**Plasmodium falciparum PF3D7_0607600 – Spindle assembly abnormal protein 6, putative**

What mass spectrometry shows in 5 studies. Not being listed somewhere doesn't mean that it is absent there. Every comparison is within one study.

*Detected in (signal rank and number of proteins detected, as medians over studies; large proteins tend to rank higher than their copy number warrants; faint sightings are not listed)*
- cultured cells (Plasmodium falciparum with Homo sapiens) [#1400 of 2600 (1 study)]
- cultured cells [#2000 of 3900 (2 studies, 1900 to 2200)]
- stage V gametocytes [#1600 of 2300 (1 study)]
- gametocytes [#2600 of 4300 (1 study)]

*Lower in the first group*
- DPL deletion vs wild type, day 9, in Plasmodium falciparum IGP2 gametocytes in cultured human red blood cells: 1.7-fold (n=4)
- DPL deletion vs wild type, day 12, in Plasmodium falciparum IGP2 gametocytes in cultured human red blood cells: 2-fold (n=4)

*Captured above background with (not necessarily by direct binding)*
- PfSAMS-GFP-BirA pull-down vs wild-type NF54 control pull-down, in streptavidin pull-downs from schizont-stage Plasmodium falciparum NF54 parasites cultured in human erythrocytes: quantified only in PfSAMS BioID (n=3)